Homo sapiens GNG7, Guanine nucleotide-binding protein G(I)/G(S)/G(O) subunit gamma-7

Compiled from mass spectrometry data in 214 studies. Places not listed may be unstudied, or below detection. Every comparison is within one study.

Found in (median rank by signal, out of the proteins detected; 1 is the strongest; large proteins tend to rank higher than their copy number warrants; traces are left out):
  substantia nigra — no. 280 of 3200 (4 studies, 59 to 520)
  brainstem — no. 350 of 4000 (1 study)
  brain — no. 560 of 4700 (5 studies, 360 to 1600)
  white matter — no. 450 of 2000 (6 studies, 110 to 780)
  occipital cortex — no. 660 of 3800 (1 study)
  inner limiting membrane — no. 290 of 670 (1 study)
  cerebral cortex — no. 860 of 5500 (5 studies, 260 to 3500)
  epiretinal membrane — no. 400 of 1200 (1 study)
  right atrial appendage — no. 800 of 3900 (1 study)
  cerebellar cortex — no. 520 of 1500 (1 study)
  frontal cortex — no. 830 of 3700 (5 studies, 320 to 1900)
  left ventricle myocardium — no. 410 of 800 (1 study)
  premotor cortex — no. 900 of 3700 (1 study)
  high-grade glioma — no. 870 of 3500 (2 studies, 430 to 1300)
  prefrontal cortex — no. 1100 of 5000 (2 studies, 480 to 1700)
  sensorimotor cortex — no. 970 of 3200 (1 study)
  mobilized peripheral blood CD34+ cells — no. 1600 of 8300 (1 study)
  medulla oblongata — no. 980 of 2900 (1 study)
  AMO-1 cells — no. 1100 of 3900 (2 studies, 700 to 1600)
  amygdala — no. 770 of 1700 (1 study)
  parietal cortex — no. 1100 of 3700 (1 study)
  temporal lobe — no. 1200 of 3800 (1 study)
  heart left ventricle — no. 1600 of 6800 (2 studies, 1300 to 2000)
  OPM-2 cells — no. 1800 of 8100 (1 study)
  iPSC-derived macrophages — no. 1900 of 9100 (1 study)
  right atrium — no. 1500 of 5200 (2 studies, 1200 to 1800)
  middle temporal gyrus — no. 1200 of 3200 (1 study)
  left atrium — no. 1600 of 5300 (1 study)
  interventricular septum — no. 1600 of 5400 (1 study)
  left ventricle — no. 1600 of 5000 (5 studies, 1200 to 2300)
  Purkinje cells — no. 1300 of 3400 (1 study)
  glioblastoma — no. 1500 of 4300 (2 studies, 1300 to 1800)
  cerebellum — no. 1400 of 3700 (5 studies, 520 to 2100)
  blood neutrophils — no. 1500 of 4000 (3 studies, 1100 to 1800)
  femoral artery — no. 1500 of 3600 (1 study)
  chronic lymphocytic leukemia cells — no. 1600 of 4000 (2 studies, 1500 to 1800)
  CA1 region of hippocampus — no. 1900 of 5300 (1 study)
  motor cortex — no. 1500 of 3000 (1 study)
  iPSC-derived cardiomyocytes — no. 2500 of 8500 (2 studies, 2300 to 2600)
  iPSC-derived dopaminergic neurons — no. 2500 of 8800 (1 study)
  cardiac organoids — no. 1600 of 3700 (1 study)
  differentiated neural progenitor cells — no. 2100 of 5900 (1 study)
  perirhinal cortex — no. 1900 of 4900 (1 study)
  patient-derived glioblastoma cells — no. 1800 of 4100 (1 study)
  temporal cortex — no. 2000 of 4800 (2 studies, 1200 to 2700)
  neutrophils — no. 1700 of 3200 (3 studies, 850 to 1900)
  leukemic stem/progenitor cells — no. 2600 of 7800 (1 study)
  colon cancer cells — no. 2300 of 6100 (1 study)
  dorsolateral prefrontal cortex — no. 1600 of 2800 (1 study)
  MM.1S cells — no. 2500 of 6800 (5 studies, 1800 to 5200)
  colon — no. 2100 of 4400 (3 studies, 1200 to 3400)
  HMy2.C1R cells — no. 2700 of 7700 (1 study)
  Kasumi-1 cells — no. 2200 of 5200 (2 studies, 1200 to 3200)
  kidney tubules — no. 2200 of 5000 (1 study)
  hippocampus — no. 2000 of 4100 (3 studies, 240 to 3000)
  U-937 cells — no. 2100 of 4400 (3 studies, 1900 to 4200)
  liver — no. 2200 of 4900 (5 studies, 1700 to 5300)
  prostate cancer organoids — no. 2700 of 7100 (1 study)
  colon organoids — no. 2800 of 7500 (1 study)
  jejunal mucosa — no. 2700 of 6400 (1 study)
  colon submucosa/wall — no. 1800 of 3000 (1 study)
  melanoma — no. 2900 of 7300 (1 study)
  aortic valve — no. 2100 of 3800 (1 study)
  hepatocytes — no. 2400 of 5100 (3 studies, 1000 to 3600)
  skin mast cells — no. 1900 of 2900 (1 study)
  B cells — no. 2400 of 4900 (2 studies, 1300 to 3500)
  peripheral blood mononuclear cells — no. 2700 of 5900 (2 studies, 2600 to 2700)
  heart — no. 1800 of 2800 (3 studies, 830 to 2200)
  retina — no. 2200 of 4100 (2 studies, 490 to 4000)
  colorectal tumor — no. 3500 of 10000 (1 study)
  colon mucosa — no. 2400 of 4600 (2 studies, 2200 to 2600)
  tonsil — no. 2500 of 5000 (1 study)
  kidney cortex — no. 2000 of 3100 (1 study)
  glioblastoma tumor — no. 2000 of 3100 (1 study)
  THP-1 macrophages — no. 2700 of 5600 (2 studies, 2600 to 2800)
  craniopharyngioma — no. 2800 of 5300 (1 study)
  NCI-H929 cells — no. 3600 of 8500 (1 study)
  bone marrow plasma cells — no. 2800 of 4900 (2 studies, 1800 to 3800)
  OCI-AML5 cells — no. 3100 of 5900 (1 study)
  iPSC-derived astrocytes — no. 2900 of 5200 (1 study)
  breast — no. 3500 of 7300 (1 study)
  KCNR cells — no. 3900 of 8700 (1 study)
  HepG2 cells — no. 3800 of 7300 (7 studies, 1900 to 4900)
  LS1034 cells — no. 4000 of 7900 (1 study)
  sperm — no. 3700 of 6800 (2 studies, 1900 to 5500)
  SH-SY5Y cells — no. 4200 of 8700 (5 studies, 1500 to 6200)
  colon goblet cells — no. 3700 of 6800 (1 study)
  WM239A cells — no. 3900 of 7200 (1 study)
  iPSC-derived neurons — no. 3800 of 6600 (1 study)
  cerebral organoids — no. 4100 of 7800 (1 study)
  lung — no. 4600 of 8300 (2 studies, 3700 to 5500)
  breast tumor — no. 4200 of 6700 (1 study)
  LP-1 cells — no. 4700 of 8100 (1 study)
  AML cells — no. 4100 of 6000 (1 study)
  hippocampal graft (Homo sapiens with Mus musculus) — no. 4600 of 7600 (1 study)
  embryonic stem cells — no. 4800 of 8400 (2 studies, 3000 to 6700)
  HEK293T cells — no. 4900 of 8500 (4 studies, 3400 to 5500)
  cortical organoids — no. 4200 of 6100 (1 study)
  SK-MEL-28 cells — no. 5600 of 11000 (1 study)
  LS180 cells — no. 5600 of 11000 (1 study)
  NALM-6 cells — no. 4900 of 8100 (1 study)
  HEK293 cells — no. 5200 of 8900 (7 studies, 4700 to 7300)
  TEX cells — no. 4600 of 6800 (1 study)
  HCT116 cells — no. 5200 of 8700 (4 studies, 3500 to 7300)
  Huh7 cells — no. 5300 of 8500 (2 studies, 4200 to 6300)
  iPSC-derived retinal pigment epithelium — no. 5200 of 7600 (1 study)
  RKO cells — no. 5200 of 7400 (1 study)
  iPSC-derived neural cells — no. 5500 of 8300 (1 study)
  induced neurons — no. 5700 of 8700 (2 studies, 5000 to 6500)
  head and neck squamous cell carcinoma tumor — no. 6100 of 9200 (1 study)

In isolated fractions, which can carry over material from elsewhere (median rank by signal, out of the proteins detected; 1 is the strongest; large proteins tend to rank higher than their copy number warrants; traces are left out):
  prefrontal cortex, large extracellular vesicles — no. 89 of 1100 (1 study)
  prefrontal cortex, small extracellular vesicles — no. 130 of 510 (1 study)
  substantia nigra, neuromelanin granules — no. 270 of 1800 (1 study)
  caudate nucleus, extracellular vesicles — no. 190 of 840 (1 study)
  white matter, extracellular vesicles — no. 420 of 3500 (1 study)
  angular gyrus, sarkosyl-insoluble fraction — no. 450 of 4000 (1 study)
  brain white matter, myelin — no. 510 of 4600 (1 study)
  myeloma plasma cells, cell surface — no. 360 of 2000 (1 study)
  urine, extracellular vesicles — no. 320 of 1500 (3 studies, 230 to 340)
  hippocampus, RIPA buffer extract — no. 550 of 4200 (1 study)
  KE-37 cells, centrosomes — no. 480 of 3000 (1 study)
  neuroblastoma xenograft, plasma membrane — no. 630 of 4400 (1 study)
  frontal cortex, sarkosyl-insoluble fraction — no. 510 of 2100 (1 study)
  retina, RIPA buffer extract — no. 830 of 4600 (1 study)
  P493-6 cells, membranes — no. 680 of 2700 (1 study)
  metastatic melanoma tissue, extracellular vesicles — no. 1100 of 6000 (1 study)
  NLF cells, plasma membrane — no. 1000 of 4300 (1 study)
  NB-EBC1 cells, plasma membrane — no. 1100 of 5000 (1 study)
  cerebral cortex, microvessels — no. 1200 of 6100 (1 study)
  SH-SY5Y cells, plasma membrane — no. 1100 of 4600 (1 study)
  hippocampus, lysis buffer extract — no. 1200 of 4300 (1 study)
  retina, lysis buffer extract — no. 1200 of 4400 (1 study)

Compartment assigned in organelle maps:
  plasma membrane — U2OS cells, HCC827 cells, HEK293 cells
  nucleus (UniProt gives cell membrane) — NCI-H1568 cells, NCI-H2009 cells, NCI-H727 cells

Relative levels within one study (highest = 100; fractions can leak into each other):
  skin cancer cell lines 100, haematopoietic and lymphoid cancer cell lines 89, endometrium cancer cell lines 72, biliary tract cancer cell lines 47, down to autonomic ganglia cancer cell lines 12
  HCC1569 cells 100, HCC1937 cells 31, MCF7 cells 24, BT-549 cells 20, down to SK-BR-3 cells 13
  HCC1419 cells 100, MDA-MB-157 cells 64, HCC1143 cells 64, CAL-51 cells 47, down to HCC38 cells 32
  OCI-AML5 cells 100, Kasumi-1 cells 84, RS4;11 cells 42, PL-21 cells 37, down to Mono-Mac-6 cells 15
  SK-MEL-3 cells 100, SH-4 cells 76, G-361 cells 55, A375 cells 30, down to SK-MEL-1 cells 19
  MHH-CALL-4 cells 100, 380 cells 98, COG-LL-355h cells 94, NALL-1 cells 66, down to MOLT-14 cells 12
  U266 cells extracellular vesicles 100, MM.1S cells extracellular vesicles 69, H929 cells extracellular vesicles 2

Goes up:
  human A375 melanoma cells; vemurafenib (24 h) vs untreated: 1.5× (n=3)
  human pluripotent stem cell-derived cardiac organoids; directed maturation protocol vs serum-free protocol: 1.8× (n=4)
  differentiated epithelial cells of human colon organoids grown in vitro vs stem cells of human colon organoids grown in vitro; differentiated cells vs stem cells: 1.6× (n=3)
  10-week cortical organoids differentiated from human induced pluripotent stem cells vs human induced pluripotent stem cells (UCLiOO017-A-1 line); cortical organoids (IDMA medium) vs undifferentiated iPSCs: quantified only in IDMA organoid (n=3)
  10-week cortical organoids differentiated from human induced pluripotent stem cells vs human induced pluripotent stem cells (UCLiOO017-A-1 line); cortical organoids (BrainPhys medium) vs undifferentiated iPSCs: quantified only in BrainPhys organoid (n=3)
  human neural stem cells differentiated in culture for 14 days vs human neural stem cells in culture; 14 days of differentiation (PBS) vs undifferentiated: 3.6× (n=3)
  microdissected parenchymal regions of pancreas from pancreatic ductal adenocarcinoma patients; neoplastic parenchyma vs histologically healthy acinar parenchyma: 3.6× (n=9)
  human GSC456 glioblastoma stem cells; YRDC knockdown vs control knockdown, both in high threonine medium: 1.7× (n=4)
  mitochondria isolated from human HEK293 cells; GTPBP8 knockout vs wild type: 1.7× (n=3)
  human HEK293T cells; chronic heat stress 39 °C for 4 days vs 37 °C, Hsp90β knockout: 1.9× (n=3)
  human HEK293T cells; cysteine-free medium vs complete medium (24 h): 2.5× (n=4)
  H9 human embryonic stem cells differentiating into induced neurons by NGN2 induction; day 2 vs day 0 of neuronal differentiation: 2× (n=2)
  H9 human embryonic stem cells differentiating into induced neurons by NGN2 induction; day 4 vs day 0 of neuronal differentiation: 2.3× (n=2)
  H9 human embryonic stem cells differentiating into induced neurons by NGN2 induction; day 6 vs day 0 of neuronal differentiation: 3× (n=2)
  H9 human embryonic stem cells differentiating into induced neurons by NGN2 induction; day 12 vs day 0 of neuronal differentiation: 1.6× (n=2)
  human iPSC-derived cells carrying doxycycline-inducible NGN2, cultured feeder-free; day 7 of neuronal induction vs undifferentiated iPSCs: 2.7× (n=3)
  human iPSC-derived cells carrying doxycycline-inducible NGN2, cultured feeder-free; day 14 of neuronal induction vs undifferentiated iPSCs: 3.5× (n=3)
  human induced pluripotent stem cells 201B7 vs human dermal fibroblasts HDF1388 in culture; iPSC 201B7 vs parental dermal fibroblasts: quantified only in iPSC (n=3)
  human iPSC-derived cardiomyocytes; day 60 vs day 5 of maturation, wild type: 3.5× (n=3)
  human iPSC-derived cardiomyocytes; day 60 vs day 5 of maturation, cTnC D65A mutant: quantified only in D65A day 60 flat (n=3)
  WHO grade I meningioma tumour tissue from patients; formalin-fixed paraffin-embedded vs fresh frozen preservation: quantified only in FFPE (n=8)
  human SH-SY5Y neuroblastoma cells; retinoic acid in 10% FBS for 6 days vs undifferentiated: 2.8× (n=3)
  human SH-SY5Y neuroblastoma cells; retinoic acid then retinoic acid plus TPA in 10% FBS for 6 days vs undifferentiated: 3.8× (n=3)
  human SH-SY5Y neuroblastoma cells; retinoic acid then retinoic acid plus TPA in 3% FBS for 6 days vs undifferentiated: 2.4× (n=3)
  PMA-differentiated human THP-1 macrophages vs human THP-1 cells; PMA-differentiated M0 macrophages vs undifferentiated THP-1 monocytes: 4× (n=3)
  human U251 glioblastoma cells under continuous temozolomide treatment; temozolomide for 13 days vs untreated: 1.5× (n=5)

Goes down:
  adrenal gland tissue from children; adrenocortical tumour vs normal adrenal tissue: 2.2× (n=32)
  human acute myeloid leukaemia cells; TGS1 knockdown vs control shRNA: 1.6× (n=3)
  primary B cells isolated from human peripheral blood and cultured; EBV infection (2 days) vs uninfected: 1.6× (n=3)
  primary B cells isolated from human peripheral blood and cultured; EBV infection (4 days) vs uninfected: 2.7× (n=3)
  primary B cells isolated from human peripheral blood and cultured; EBV infection (7 days) vs uninfected: 2.5× (n=3)
  primary B cells isolated from human peripheral blood and cultured; EBV infection (28 days) vs uninfected: 1.8× (n=3)
  purified blood neutrophil granulocytes from humans; chronic granulomatous disease vs healthy: 1.8× (n=5)
  surgically resected breast tissue from patients with triple-negative breast cancer; triple-negative breast tumor vs matched adjacent non-tumor tissue: 4.4× (n=9)
  brain microvessels isolated from post-mortem human cortex; development group (neonates and infants) vs children and adults: 3.3× (n=10)
  colon tissue from colorectal cancer patients; colorectal cancer tumor vs adjacent normal tissue: 1.9× (n=45)
  human HCT116 colorectal cancer cells; BRG1 knockout after 8 months vs early time point: 1.5× (n=2)
  small extracellular vesicles from the supernatant of human iPSC-derived astrocytes; JC polyomavirus infection (day 21) vs mock infection: 1.9× (n=4)
  human Ff-I01 iPSCs differentiated into hepatocyte-like cells in 2D culture; day 21 of differentiation vs day 0 iPSCs: 1.8× (n=3)
  human JeKo-1 mantle cell lymphoma cells with CRISPR activation; CTL019 CAR-T cells (3 days) vs no CAR-T cells, non-targeting control: 1.6× (n=3)
  lung tissue of non-small cell lung cancer patients; lung tumor vs normal tumor-adjacent tissue: 1.9× (n=25)
  human induced pluripotent stem cell-derived retinal pigment epithelium monolayers; 48 h after enzymatic dissociation vs undissociated monolayer: 2.1× (n=3)
  human U251 glioblastoma cells under continuous temozolomide treatment; temozolomide for 21 days vs untreated: 3× (n=5)
  laser-microdissected formalin-fixed post-mortem human brain tissue; MS chronic inactive lesion vs control white matter: 5.5× (n=3)
  laser-microdissected formalin-fixed post-mortem human brain tissue; MS chronic inactive lesion vs MS periplaque white matter: 3× (n=3)

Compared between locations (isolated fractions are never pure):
  extracellular vesicles isolated by density gradient from postmortem brain tissue of individuals with Alzheimer's disease; density fraction 4 (endo-lysosomal-enriched EVs) vs fraction 1 (plasma membrane-enriched EVs): 4.6× lower (n=8)
  extracellular vesicles isolated by density gradient from postmortem brain tissue of individuals with Alzheimer's disease; density fraction 8 vs fraction 1: 5.6× lower (n=5)
  human neural stem cells; nucleus vs cytosol: 1.8× higher (n=4)
  Homo sapiens white matter; purified myelin vs white matter homogenate: 1.6× higher (n=2)
  laser-microdissected formalin-fixed post-mortem human brain tissue; white matter vs cortex in control brain: 3.1× higher (n=3)